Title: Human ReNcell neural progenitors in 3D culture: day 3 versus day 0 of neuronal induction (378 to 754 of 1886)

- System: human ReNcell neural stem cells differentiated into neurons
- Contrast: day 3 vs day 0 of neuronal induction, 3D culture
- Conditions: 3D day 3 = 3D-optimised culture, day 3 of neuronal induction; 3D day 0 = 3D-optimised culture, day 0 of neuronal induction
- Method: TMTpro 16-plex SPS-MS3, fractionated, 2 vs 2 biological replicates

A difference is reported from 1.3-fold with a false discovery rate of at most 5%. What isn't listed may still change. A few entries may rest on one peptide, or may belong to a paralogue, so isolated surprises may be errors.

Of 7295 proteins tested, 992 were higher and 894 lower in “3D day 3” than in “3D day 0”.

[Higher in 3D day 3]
MAN2B2 (Epididymis-specific alpha-mannosidase) [Q9Y2E5]: 2.3×; GGT1 (Glutathione hydrolase 1 proenzyme) [P19440]: 2.3×; RFX4 (Transcription factor RFX4) [Q33E94]: 2.3×; DCLK1 (Serine/threonine-protein kinase DCLK1) [O15075]: 2.3×; DIPK1C (Divergent protein kinase domain 1C) [Q0P6D2]: 2.3×; CTNND2 (Catenin delta-2) [Q9UQB3]: 2.3×; LBH (Protein LBH) [Q53QV2]: 2.3×; MAGED4 (Melanoma-associated antigen D4) [Q96JG8]: 2.3×; AK4 (Adenylate kinase 4, mitochondrial) [P27144]: 2.3×.
CD81 (CD81 antigen) [P60033]: 2.3×; VCAN (Versican core protein) [P13611]: 2.3×; MAOA (Amine oxidase [flavin-containing] A) [P21397]: 2.3×; PLA2G6 (85/88 kDa calcium-independent phospholipase A2) [O60733]: 2.3×; MSL2 (E3 ubiquitin-protein ligase MSL2) [Q9HCI7]: 2.3×; PLXDC2 (Plexin domain-containing protein 2) [Q6UX71]: 2.3×; FMN2 (Formin-2) [Q9NZ56]: 2.3×; NID1 (Nidogen-1) [P14543]: 2.3×; CTBS (Di-N-acetylchitobiase) [Q01459]: 2.3×.
ABCA5 (Cholesterol transporter ABCA5) [Q8WWZ7]: 2.3×; MAP3K8 (Mitogen-activated protein kinase kinase kinase 8) [P41279]: 2.3×; HROB (Homologous recombination OB-fold protein) [Q8N3J3]: 2.3×; OCLN (Occludin) [Q16625]: 2.3×; LAMB1 (Laminin subunit beta-1) [P07942]: 2.2×; ACVR2A (Activin receptor type-2A) [P27037]: 2.2×; C3 (Complement C3) [P01024]: 2.2×; PTPRF (Receptor-type tyrosine-protein phosphatase F) [P10586]: 2.2×; TMLHE (Trimethyllysine dioxygenase, mitochondrial) [Q9NVH6]: 2.2×.
PJA1 (E3 ubiquitin-protein ligase Praja-1) [Q8NG27]: 2.2×; FN3K (Fructosamine-3-kinase) [Q9H479]: 2.2×; GSTM2 (Glutathione S-transferase Mu 2) [P28161]: 2.2×; ACVR2B (Activin receptor type-2B) [Q13705]: 2.2×; ALDH5A1 (Succinate-semialdehyde dehydrogenase, mitochondrial) [P51649]: 2.2×; FAM186B (Protein FAM186B) [Q8IYM0]: 2.2×; EPDR1 (Mammalian ependymin-related protein 1) [Q9UM22]: 2.2×; IFIT3 (Interferon-induced protein with tetratricopeptide repeats 3) [O14879]: 2.2×; EEIG1 (Early estrogen-induced gene 1 protein) [Q5T9C2]: 2.2×.
LAMC1 (Laminin subunit gamma-1) [P11047]: 2.2×; ALDOC (Fructose-bisphosphate aldolase C) [P09972]: 2.2×; SYBU (Syntabulin) [Q9NX95]: 2.2×; CAMK2G (Calcium/calmodulin-dependent protein kinase type II subunit gamma) [Q13555]: 2.2×; NAGLU (Alpha-N-acetylglucosaminidase) [P54802]: 2.2×; PEA15 (Astrocytic phosphoprotein PEA-15) [Q15121]: 2.2×; NXN (Nucleoredoxin) [Q6DKJ4]: 2.2×; NPC2 (NPC intracellular cholesterol transporter 2) [P61916]: 2.2×; MAP7 (Ensconsin) [Q14244]: 2.2×.
SYTL2 (Synaptotagmin-like protein 2) [Q9HCH5]: 2.2×; LAMA1 (Laminin subunit alpha-1) [P25391]: 2.2×; DIPK1B (Divergent protein kinase domain 1B) [Q5VUD6]: 2.2×; STON2 (Stonin-2) [Q8WXE9]: 2.1×; BLVRB (Flavin reductase (NADPH)) [P30043]: 2.1×; ACYP2 (Acylphosphatase-2) [P14621]: 2.1×; LYRM9 (LYR motif-containing protein 9) [A8MSI8]: 2.1×; MME (Neprilysin) [P08473]: 2.1×; DPYSL4 (Dihydropyrimidinase-related protein 4) [O14531]: 2.1×.
PDGFRB (Platelet-derived growth factor receptor beta) [P09619]: 2.1×; CSAD (Cysteine sulfinic acid decarboxylase) [Q9Y600]: 2.1×; ADH7 (All-trans-retinol dehydrogenase [NAD(+)] ADH7) [P40394]: 2.1×; VLDLR (Very low-density lipoprotein receptor) [P98155]: 2.1×; FBLL1 (RNA 2'-O-methyltransferase FBLL1) [A6NHQ2]: 2.1×; CCT6B (T-complex protein 1 subunit zeta-2) [Q92526]: 2.1×; RAB27A (Ras-related protein Rab-27A) [P51159]: 2.1×; GYG1 (Glycogenin-1) [P46976]: 2.1×; SGSH (N-sulphoglucosamine sulphohydrolase) [P51688]: 2.1×.
CACFD1 (Calcium channel flower homolog) [Q9UGQ2]: 2.1×; ATP1A3 (Sodium/potassium-transporting ATPase subunit alpha-3) [P13637]: 2.1×; PBLD (Phenazine biosynthesis-like domain-containing protein) [P30039]: 2.1×; TMEM65 (Transmembrane protein 65) [Q6PI78]: 2.1×; DIPK2A (Divergent protein kinase domain 2A) [Q8NDZ4]: 2.1×; MTTP (Microsomal triglyceride transfer protein large subunit) [P55157]: 2.1×; VPS9D1 (VPS9 domain-containing protein 1) [Q9Y2B5]: 2.1×; BMP1 (Bone morphogenetic protein 1) [P13497]: 2.1×; SESN3 (Sestrin-3) [P58005]: 2.1×.
ATP2B2 (Plasma membrane calcium-transporting ATPase 2) [Q01814]: 2.1×; GGH (Gamma-glutamyl hydrolase) [Q92820]: 2.1×; PTGFRN (Prostaglandin F2 receptor negative regulator) [Q9P2B2]: 2.1×; NID2 (Nidogen-2) [Q14112]: 2.1×; GLUD1 (Glutamate dehydrogenase 1, mitochondrial) [P00367]: 2.1×; HS3ST3B1 (Heparan sulfate glucosamine 3-O-sulfotransferase 3B1) [Q9Y662]: 2.1×; RAB30 (Ras-related protein Rab-30) [Q15771]: 2×; WSCD1 (Sialate:O-sulfotransferase 1) [Q658N2]: 2×; GPC1 (Glypican-1) [P35052]: 2×.
ERBB4 (Receptor tyrosine-protein kinase erbB-4) [Q15303]: 2×; CDS2 (Phosphatidate cytidylyltransferase 2) [O95674]: 2×; LRRC17 (Leucine-rich repeat-containing protein 17) [Q8N6Y2]: 2×; EFNB1 (Ephrin-B1) [P98172]: 2×; FHIT (Bis(5'-adenosyl)-triphosphatase) [P49789]: 2×; RNASET2 (Ribonuclease T2) [O00584]: 2×; CLEC18B (C-type lectin domain family 18 member B) [Q6UXF7]: 2×; NSMF (NMDA receptor synaptonuclear signaling and neuronal migration factor) [Q6X4W1]: 2×; MOB3B (MOB kinase activator 3B) [Q86TA1]: 2×.
TUBB4A (Tubulin beta-4A chain) [P04350]: 2×; PYROXD2 (Pyridine nucleotide-disulfide oxidoreductase domain-containing protein 2) [Q8N2H3]: 2×; LAMB2 (Laminin subunit beta-2) [P55268]: 2×; SPHK2 (Sphingosine kinase 2) [Q9NRA0]: 2×; HIBADH (3-hydroxyisobutyrate dehydrogenase, mitochondrial) [P31937]: 2×; DDAH1 (N(G),N(G)-dimethylarginine dimethylaminohydrolase 1) [O94760]: 2×; DLG5 (Disks large homolog 5) [Q8TDM6]: 2×; GNG2 (Guanine nucleotide-binding protein G(I)/G(S)/G(O) subunit gamma-2) [P59768]: 2×; ITGA6 (Integrin alpha-6) [P23229]: 2×.
KRIT1 (Krev interaction trapped protein 1) [O00522]: 2×; CRYL1 (Lambda-crystallin homolog) [Q9Y2S2]: 2×; DEPTOR (DEP domain-containing mTOR-interacting protein) [Q8TB45]: 2×; CRMP1 (Dihydropyrimidinase-related protein 1) [Q14194]: 2×; TSPYL4 (Testis-specific Y-encoded-like protein 4) [Q9UJ04]: 2×; ABHD6 (Monoacylglycerol lipase ABHD6) [Q9BV23]: 2×; PXYLP1 (2-phosphoxylose phosphatase 1) [Q8TE99]: 2×; HS3ST2 (Heparan sulfate glucosamine 3-O-sulfotransferase 2) [Q9Y278]: 2×; CES2 (Cocaine esterase) [O00748]: 2×.
MAN2B1 (Lysosomal alpha-mannosidase) [O00754]: 2×; LRRN2 (Leucine-rich repeat neuronal protein 2) [O75325]: 2×; GPSM2 (G-protein-signaling modulator 2) [P81274]: 2×; RENBP (N-acylglucosamine 2-epimerase) [P51606]: 2×; ELMO1 (Engulfment and cell motility protein 1) [Q92556]: 2×; DTNA (Dystrobrevin alpha) [Q9Y4J8]: 2×; PELI2 (E3 ubiquitin-protein ligase pellino homolog 2) [Q9HAT8]: 2×; SLC6A9 (Sodium- and chloride-dependent glycine transporter 1) [P48067]: 2×; EMILIN1 (EMILIN-1) [Q9Y6C2]: 2×.
SYNC (Syncoilin) [Q9H7C4]: 2×; CPVL (Probable serine carboxypeptidase CPVL) [Q9H3G5]: 2×; ITGA7 (Integrin alpha-7) [Q13683]: 2×; JAKMIP2 (Janus kinase and microtubule-interacting protein 2) [Q96AA8]: 2×; CELSR2 (Cadherin EGF LAG seven-pass G-type receptor 2) [Q9HCU4]: 2×; EPHX1 (Epoxide hydrolase 1) [P07099]: 2×; ALDH2 (Aldehyde dehydrogenase, mitochondrial) [P05091]: 1.9×; ALCAM (CD166 antigen) [Q13740]: 1.9×; FBXO2 (F-box only protein 2) [Q9UK22]: 1.9×.
MACROD2 (ADP-ribose glycohydrolase MACROD2) [A1Z1Q3]: 1.9×; SNTB1 (Beta-1-syntrophin) [Q13884]: 1.9×; PECR (Peroxisomal trans-2-enoyl-CoA reductase) [Q9BY49]: 1.9×; RBKS (Ribokinase) [Q9H477]: 1.9×; PTPRE (Receptor-type tyrosine-protein phosphatase epsilon) [P23469]: 1.9×; PTPRA (Receptor-type tyrosine-protein phosphatase alpha) [P18433]: 1.9×; NLRX1 (NLR family member X1) [Q86UT6]: 1.9×; ACOT8 (Acyl-coenzyme A thioesterase 8) [O14734]: 1.9×; PDE3A (cGMP-inhibited 3',5'-cyclic phosphodiesterase 3A) [Q14432]: 1.9×.
TMEM14C (Transmembrane protein 14C) [Q9P0S9]: 1.9×; CERS1 (Ceramide synthase 1) [P27544]: 1.9×; SRC (Proto-oncogene tyrosine-protein kinase Src) [P12931]: 1.9×; CACHD1 (VWFA and cache domain-containing protein 1) [Q5VU97]: 1.9×; KBTBD11 (Kelch repeat and BTB domain-containing protein 11) [O94819]: 1.9×; ACADS (Short-chain specific acyl-CoA dehydrogenase, mitochondrial) [P16219]: 1.9×; BCAM (Basal cell adhesion molecule) [P50895]: 1.9×; LIMCH1 (LIM and calponin homology domains-containing protein 1) [Q9UPQ0]: 1.9×; DAPK1 (Death-associated protein kinase 1) [P53355]: 1.9×.
ABHD4 ((Lyso)-N-acylphosphatidylethanolamine lipase) [Q8TB40]: 1.9×; THBS1 (Thrombospondin-1) [P07996]: 1.9×; ATP1B2 (Sodium/potassium-transporting ATPase subunit beta-2) [P14415]: 1.9×; DAAM1 (Disheveled-associated activator of morphogenesis 1) [Q9Y4D1]: 1.9×; CPQ (Carboxypeptidase Q) [Q9Y646]: 1.9×; CNEP1R1 (Nuclear envelope phosphatase-regulatory subunit 1) [Q8N9A8]: 1.9×; GRN (Progranulin) [P28799]: 1.9×; LLGL1 (Lethal(2) giant larvae protein homolog 1) [Q15334]: 1.9×; OTUD1 (OTU domain-containing protein 1) [Q5VV17]: 1.9×.
MLIP (Muscular LMNA-interacting protein) [Q5VWP3]: 1.9×; NAP1L5 (Nucleosome assembly protein 1-like 5) [Q96NT1]: 1.9×; HECTD4 (Probable E3 ubiquitin-protein ligase HECTD4) [Q9Y4D8]: 1.9×; KIF23 (Kinesin-like protein KIF23) [Q02241]: 1.9×; PRKG1 (cGMP-dependent protein kinase 1) [Q13976]: 1.9×; FBXO6 (F-box only protein 6) [Q9NRD1]: 1.9×; PPM1L (Protein phosphatase 1L) [Q5SGD2]: 1.9×; ALDH4A1 (Delta-1-pyrroline-5-carboxylate dehydrogenase, mitochondrial) [P30038]: 1.9×; KCTD21 (BTB/POZ domain-containing protein KCTD21) [Q4G0X4]: 1.9×.
SLC16A2 (Monocarboxylate transporter 8) [P36021]: 1.9×; ADD1 (Alpha-adducin) [P35611]: 1.9×; SRGAP3 (SLIT-ROBO Rho GTPase-activating protein 3) [O43295]: 1.9×; DZIP3 (E3 ubiquitin-protein ligase DZIP3) [Q86Y13]: 1.9×; CCDC85C (Coiled-coil domain-containing protein 85C) [A6NKD9]: 1.9×; JAM2 (Junctional adhesion molecule B) [P57087]: 1.9×; TBC1D32 (Protein broad-minded) [Q96NH3]: 1.9×; MID1 (E3 ubiquitin-protein ligase Midline-1) [O15344]: 1.9×; CRYAB (Alpha-crystallin B chain) [P02511]: 1.9×.
PLXNB1 (Plexin-B1) [O43157]: 1.9×; ZBTB18 (Zinc finger and BTB domain-containing protein 18) [Q99592]: 1.9×; TIMP3 (Metalloproteinase inhibitor 3) [P35625]: 1.9×; FN1 (Fibronectin) [P02751]: 1.9×; TRIM2 (Tripartite motif-containing protein 2) [Q9C040]: 1.9×; PLCD3 (1-phosphatidylinositol 4,5-bisphosphate phosphodiesterase delta-3) [Q8N3E9]: 1.8×; DBT (Lipoamide acyltransferase component of branched-chain alpha-keto acid dehydrogenase complex, mitochondrial) [P11182]: 1.8×; RACGAP1 (Rac GTPase-activating protein 1) [Q9H0H5]: 1.8×; GFAP (Glial fibrillary acidic protein) [P14136]: 1.8×.
CHST6 (Carbohydrate sulfotransferase 6) [Q9GZX3]: 1.8×; MCF2L (Guanine nucleotide exchange factor DBS) [O15068]: 1.8×; PCDH9 (Protocadherin-9) [Q9HC56]: 1.8×; BBS5 (BBSome complex member BBS5) [Q8N3I7]: 1.8×; C4A (Complement C4-A) [P0C0L4]: 1.8×; MT1F (Metallothionein-1F) [P04733]: 1.8×; LRP1 (Prolow-density lipoprotein receptor-related protein 1) [Q07954]: 1.8×; NMRK1 (Nicotinamide riboside kinase 1) [Q9NWW6]: 1.8×.

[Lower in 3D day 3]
EEF2KMT (Protein-lysine N-methyltransferase EEF2KMT) [Q96G04]: 1.9×; SLC26A2 (Sulfate transporter) [P50443]: 1.9×; OGFOD1 (Prolyl 3-hydroxylase OGFOD1) [Q8N543]: 1.9×; DNMT1 (DNA (cytosine-5)-methyltransferase 1) [P26358]: 1.9×; NDC80 (Kinetochore protein NDC80 homolog) [O14777]: 1.9×; MPHOSPH10 (U3 small nucleolar ribonucleoprotein protein MPP10) [O00566]: 1.9×; ECE1 (Endothelin-converting enzyme 1) [P42892]: 1.9×; NOB1 (RNA-binding protein NOB1) [Q9ULX3]: 1.9×; EARS2 (Nondiscriminating glutamyl-tRNA synthetase EARS2, mitochondrial) [Q5JPH6]: 1.9×.
KLF16 (Krueppel-like factor 16) [Q9BXK1]: 1.9×; PRKAR1B (cAMP-dependent protein kinase type I-beta regulatory subunit) [P31321]: 1.9×; ALKBH2 (DNA oxidative demethylase ALKBH2) [Q6NS38]: 1.9×; NOP2 (28S rRNA (cytosine(4447)-C(5))-methyltransferase) [P46087]: 1.9×; NCAPG (Condensin complex subunit 3) [Q9BPX3]: 1.9×; CHTF18 (Chromosome transmission fidelity protein 18 homolog) [Q8WVB6]: 1.9×; AFAP1 (Actin filament-associated protein 1) [Q8N556]: 1.9×; SDAD1 (Protein SDA1 homolog) [Q9NVU7]: 1.9×; RPL7L1 (Ribosomal protein uL30-like) [Q6DKI1]: 1.9×.
CEBPZ (CCAAT/enhancer-binding protein zeta) [Q03701]: 1.9×; PUM3 (Pumilio homolog 3) [Q15397]: 1.9×; MYBBP1A (Myb-binding protein 1A) [Q9BQG0]: 1.9×; RPGRIP1L (Protein fantom) [Q68CZ1]: 1.9×; GTF2E1 (General transcription factor IIE subunit 1) [P29083]: 1.9×; TFB1M (Dimethyladenosine transferase 1, mitochondrial) [Q8WVM0]: 1.9×; RNASEH2C (Ribonuclease H2 subunit C) [Q8TDP1]: 1.9×; NRBF2 (Nuclear receptor-binding factor 2) [Q96F24]: 1.9×; CENPN (Centromere protein N) [Q96H22]: 1.9×.
WDR74 (WD repeat-containing protein 74) [Q6RFH5]: 1.9×; PLS1 (Plastin-1) [Q14651]: 1.9×; DDX47 (Probable ATP-dependent RNA helicase DDX47) [Q9H0S4]: 1.9×; DIXDC1 (Dixin) [Q155Q3]: 1.9×; MAP3K1 (Mitogen-activated protein kinase kinase kinase 1) [Q13233]: 1.9×; CRYBG1 (Beta/gamma crystallin domain-containing protein 1) [Q9Y4K1]: 1.9×; PLS3 (Plastin-3) [P13797]: 1.9×; IGF2R (Cation-independent mannose-6-phosphate receptor) [P11717]: 1.9×; KIF15 (Kinesin-like protein KIF15) [Q9NS87]: 1.9×.
RRP7A (Ribosomal RNA-processing protein 7 homolog A) [Q9Y3A4]: 1.9×; EXOSC8 (Exosome complex component RRP43) [Q96B26]: 1.9×; MYCBP (c-Myc-binding protein) [Q99417]: 1.9×; ERAL1 (GTPase Era, mitochondrial) [O75616]: 1.9×; CDR2 (Cerebellar degeneration-related protein 2) [Q01850]: 1.9×; CEP170B (Centrosomal protein of 170 kDa protein B) [Q9Y4F5]: 1.9×; NOL7 (U3 small nucleolar RNA-associated protein NOL7) [Q9UMY1]: 1.9×; FBXL12 (F-box/LRR-repeat protein 12) [Q9NXK8]: 1.9×; PRKAR1A (cAMP-dependent protein kinase type I-alpha regulatory subunit) [P10644]: 1.9×.
EMG1 (Ribosomal RNA small subunit methyltransferase NEP1) [Q92979]: 1.9×; METTL5 (rRNA N(6)-adenosine-methyltransferase METTL5) [Q9NRN9]: 1.9×; CHD1 (Chromodomain-helicase-DNA-binding protein 1) [O14646]: 1.9×; DDX18 (ATP-dependent RNA helicase DDX18) [Q9NVP1]: 1.9×; CPNE8 (Copine-8) [Q86YQ8]: 1.9×; WDR4 (tRNA (guanine-N(7)-)-methyltransferase non-catalytic subunit WDR4) [P57081]: 1.9×; FAR1 (Fatty acyl-CoA reductase 1) [Q8WVX9]: 1.9×; DIMT1 (Dimethyladenosine transferase) [Q9UNQ2]: 1.9×; POLR1E (DNA-directed RNA polymerase I subunit RPA49) [Q9GZS1]: 1.9×.
SPP1 (Osteopontin) [P10451]: 1.8×; FADS1 (Acyl-CoA (8-3)-desaturase) [O60427]: 1.8×; PJA2 (E3 ubiquitin-protein ligase Praja-2) [O43164]: 1.8×; POLRMT (DNA-directed RNA polymerase, mitochondrial) [O00411]: 1.8×; CCDC137 (Coiled-coil domain-containing protein 137) [Q6PK04]: 1.8×; NCAPG2 (Condensin-2 complex subunit G2) [Q86XI2]: 1.8×; ETV6 (Transcription factor ETV6) [P41212]: 1.8×; RRP1B (Ribosomal RNA processing protein 1 homolog B) [Q14684]: 1.8×; IRF2BPL (Probable E3 ubiquitin-protein ligase IRF2BPL) [Q9H1B7]: 1.8×.
ANK1 (Ankyrin-1) [P16157]: 1.8×; EXOSC10 (Exosome complex component 10) [Q01780]: 1.8×; NR2F6 (Nuclear receptor subfamily 2 group F member 6) [P10588]: 1.8×; RDH10 (Retinol dehydrogenase 10) [Q8IZV5]: 1.8×; ZNF217 (Zinc finger protein 217) [O75362]: 1.8×; DNAJC9 (DnaJ homolog subfamily C member 9) [Q8WXX5]: 1.8×; ELAC2 (Zinc phosphodiesterase ELAC protein 2) [Q9BQ52]: 1.8×; CBSL (Cystathionine beta-synthase-like protein) [P0DN79]: 1.8×; POLE (DNA polymerase epsilon catalytic subunit A) [Q07864]: 1.8×.
GTPBP10 (GTP-binding protein 10) [A4D1E9]: 1.8×; EXOSC7 (Exosome complex component RRP42) [Q15024]: 1.8×; PRRC2B (Protein PRRC2B) [Q5JSZ5]: 1.8×; POLR2F (DNA-directed RNA polymerases I, II, and III subunit RPABC2) [P61218]: 1.8×; ERI1 (3'-5' exoribonuclease 1) [Q8IV48]: 1.8×; AFAP1L2 (Actin filament-associated protein 1-like 2) [Q8N4X5]: 1.8×; NFAT5 (Nuclear factor of activated T-cells 5) [O94916]: 1.8×; LDLR (Low-density lipoprotein receptor) [P01130]: 1.8×; DDX49 (Probable ATP-dependent RNA helicase DDX49) [Q9Y6V7]: 1.8×.
RIF1 (Telomere-associated protein RIF1) [Q5UIP0]: 1.8×; NCAPD2 (Condensin complex subunit 1) [Q15021]: 1.8×; MMP14 (Matrix metalloproteinase-14) [P50281]: 1.8×; TTF1 (Transcription termination factor 1) [Q15361]: 1.8×; FEN1 (Flap endonuclease 1) [P39748]: 1.8×; C1D (Nuclear nucleic acid-binding protein C1D) [Q13901]: 1.8×; BICD1 (Protein bicaudal D homolog 1) [Q96G01]: 1.8×; GRWD1 (Glutamate-rich WD repeat-containing protein 1) [Q9BQ67]: 1.8×; PMS1 (PMS1 protein homolog 1) [P54277]: 1.8×.
GNL3L (Guanine nucleotide-binding protein-like 3-like protein) [Q9NVN8]: 1.8×; METTL17 (Ribosome assembly protein METTL17, mitochondrial) [Q9H7H0]: 1.8×; RFC2 (Replication factor C subunit 2) [P35250]: 1.8×; NOPCHAP1 (NOP protein chaperone 1) [Q8N5I9]: 1.8×; SSNA1 (Microtubule nucleation factor SSNA1) [O43805]: 1.8×; HNRNPAB (Heterogeneous nuclear ribonucleoprotein A/B) [Q99729]: 1.8×; UBE2G1 (Ubiquitin-conjugating enzyme E2 G1) [P62253]: 1.8×; PPP1R14B (Protein phosphatase 1 regulatory subunit 14B) [Q96C90]: 1.8×; HK2 (Hexokinase-2) [P52789]: 1.8×.
NLE1 (Notchless protein homolog 1) [Q9NVX2]: 1.8×; ZYX (Zyxin) [Q15942]: 1.8×; C14orf119 (Uncharacterized protein C14orf119) [Q9NWQ9]: 1.8×; DNAAF2 (Protein kintoun) [Q9NVR5]: 1.8×; PALM2AKAP2 (PALM2-AKAP2 fusion protein) [Q9Y2D5]: 1.8×; NUFIP2 (FMR1-interacting protein NUFIP2) [Q7Z417]: 1.8×; FCF1 (rRNA-processing protein FCF1 homolog) [Q9Y324]: 1.8×; CCDC106 (Coiled-coil domain-containing protein 106) [Q9BWC9]: 1.8×; UIMC1 (BRCA1-A complex subunit RAP80) [Q96RL1]: 1.8×.
NIP7 (60S ribosome subunit biogenesis protein NIP7 homolog) [Q9Y221]: 1.8×; UHRF2 (E3 ubiquitin-protein ligase UHRF2) [Q96PU4]: 1.8×; NEK6 (Serine/threonine-protein kinase Nek6) [Q9HC98]: 1.8×; RIOX2 (Ribosomal oxygenase 2) [Q8IUF8]: 1.8×; HFE (Hereditary hemochromatosis protein) [Q30201]: 1.8×; RB1 (Retinoblastoma-associated protein) [P06400]: 1.8×; CEMIP2 (Cell surface hyaluronidase CEMIP2) [Q9UHN6]: 1.8×; AIF1L (Allograft inflammatory factor 1-like) [Q9BQI0]: 1.8×; EXOSC9 (Exosome complex component RRP45) [Q06265]: 1.8×.
GTF2E2 (Transcription initiation factor IIE subunit beta) [P29084]: 1.8×; ZNF700 (Zinc finger protein 700) [Q9H0M5]: 1.8×; PODXL (Podocalyxin) [O00592]: 1.7×; ST8SIA5 (Alpha-2,8-sialyltransferase 8E) [O15466]: 1.7×; WDR12 (Ribosome biogenesis protein WDR12) [Q9GZL7]: 1.7×; LYAR (Cell growth-regulating nucleolar protein) [Q9NX58]: 1.7×; F2R (Proteinase-activated receptor 1) [P25116]: 1.7×; PDCD11 (Protein RRP5 homolog) [Q14690]: 1.7×; ALAS1 (5-aminolevulinate synthase, non-specific, mitochondrial) [P13196]: 1.7×.
CLUH (Clustered mitochondria protein homolog) [O75153]: 1.7×; DNTTIP2 (Deoxynucleotidyltransferase terminal-interacting protein 2) [Q5QJE6]: 1.7×; FASTKD2 (FAST kinase domain-containing protein 2, mitochondrial) [Q9NYY8]: 1.7×; PES1 (Pescadillo homolog) [O00541]: 1.7×; SURF6 (Surfeit locus protein 6) [O75683]: 1.7×; NEFM (Neurofilament medium polypeptide) [P07197]: 1.7×; CGGBP1 (CGG triplet repeat-binding protein 1) [Q9UFW8]: 1.7×; CENPO (Centromere protein O) [Q9BU64]: 1.7×; RBBP4 (Histone-binding protein RBBP4) [Q09028]: 1.7×.
UBE2W (Ubiquitin-conjugating enzyme E2 W) [Q96B02]: 1.7×; NEFL (Neurofilament light polypeptide) [P07196]: 1.7×; PDCL3 (Phosducin-like protein 3) [Q9H2J4]: 1.7×; APLP2 (Amyloid beta precursor like protein 2) [Q06481]: 1.7×; POLR3G (DNA-directed RNA polymerase III subunit RPC7) [O15318]: 1.7×; RCL1 (RNA 3'-terminal phosphate cyclase-like protein) [Q9Y2P8]: 1.7×; CMC2 (COX assembly mitochondrial protein 2 homolog) [Q9NRP2]: 1.7×; ATP6V1G1 (V-type proton ATPase subunit G 1) [O75348]: 1.7×; DHX33 (ATP-dependent RNA helicase DHX33) [Q9H6R0]: 1.7×.
CHTF8 (Chromosome transmission fidelity protein 8 homolog) [P0CG13]: 1.7×; NOSIP (Nitric oxide synthase-interacting protein) [Q9Y314]: 1.7×; HPRT1 (Hypoxanthine-guanine phosphoribosyltransferase) [P00492]: 1.7×; DDX39A (ATP-dependent RNA helicase DDX39A) [O00148]: 1.7×; MTREX (Exosome RNA helicase MTR4) [P42285]: 1.7×; ZNF281 (Zinc finger protein 281) [Q9Y2X9]: 1.7×; TMA16 (Translation machinery-associated protein 16) [Q96EY4]: 1.7×; SDF4 (45 kDa calcium-binding protein) [Q9BRK5]: 1.7×; EXOSC6 (Exosome complex component MTR3) [Q5RKV6]: 1.7×.
NASP (Nuclear autoantigenic sperm protein) [P49321]: 1.7×; RNASEH2B (Ribonuclease H2 subunit B) [Q5TBB1]: 1.7×; FADS2 (Acyl-CoA 6-desaturase) [O95864]: 1.7×; TRIP6 (Thyroid receptor-interacting protein 6) [Q15654]: 1.7×; SHROOM2 (Protein Shroom2) [Q13796]: 1.7×; DPH1 (2-(3-amino-3-carboxypropyl)histidine synthase subunit 1) [Q9BZG8]: 1.7×; CIAPIN1 (Anamorsin) [Q6FI81]: 1.7×; TMEM126B (Complex I assembly factor TMEM126B, mitochondrial) [Q8IUX1]: 1.7×; PWP2 (Periodic tryptophan protein 2 homolog) [Q15269]: 1.7×.
CD109 (CD109 antigen) [Q6YHK3]: 1.7×; MALT1 (Mucosa-associated lymphoid tissue lymphoma translocation protein 1) [Q9UDY8]: 1.7×; GALNT4 (Polypeptide N-acetylgalactosaminyltransferase 4) [Q8N4A0]: 1.7×; FAM20B (Glycosaminoglycan xylosylkinase) [O75063]: 1.7×; NSA2 (Ribosome biogenesis protein NSA2 homolog) [O95478]: 1.7×; SPC24 (Kinetochore protein Spc24) [Q8NBT2]: 1.7×; NOLC1 (Nucleolar and coiled-body phosphoprotein 1) [Q14978]: 1.7×; NSMAF (Protein FAN) [Q92636]: 1.7×; NOL11 (Nucleolar protein 11) [Q9H8H0]: 1.7×.
JPT2 (Jupiter microtubule associated homolog 2) [Q9H910]: 1.7×; POLR1A (DNA-directed RNA polymerase I subunit RPA1) [O95602]: 1.7×; FAM50A (Protein FAM50A) [Q14320]: 1.7×; RRS1 (Ribosome biogenesis regulatory protein homolog) [Q15050]: 1.7×; PPAN (Suppressor of SWI4 1 homolog) [Q9NQ55]: 1.7×; PXN (Paxillin) [P49023]: 1.7×; BTF3 (Transcription factor BTF3) [P20290]: 1.7×; PRIM1 (DNA primase small subunit) [P49642]: 1.7×; WRN (Bifunctional 3'-5' exonuclease/ATP-dependent helicase WRN) [Q14191]: 1.7×.
PLRG1 (Pleiotropic regulator 1) [O43660]: 1.7×; TMED3 (Transmembrane emp24 domain-containing protein 3) [Q9Y3Q3]: 1.7×; LPCAT4 (Lysophospholipid acyltransferase LPCAT4) [Q643R3]: 1.7×; SRA1 (Steroid receptor RNA activator 1) [Q9HD15]: 1.7×; SMNDC1 (Survival of motor neuron-related-splicing factor 30) [O75940]: 1.7×; GTF2A2 (Transcription initiation factor IIA subunit 2) [P52657]: 1.7×; EXOSC3 (Exosome complex component RRP40) [Q9NQT5]: 1.7×; COLGALT2 (Procollagen galactosyltransferase 2) [Q8IYK4]: 1.7×; GNE (Bifunctional UDP-N-acetylglucosamine 2-epimerase/N-acetylmannosamine kinase) [Q9Y223]: 1.7×.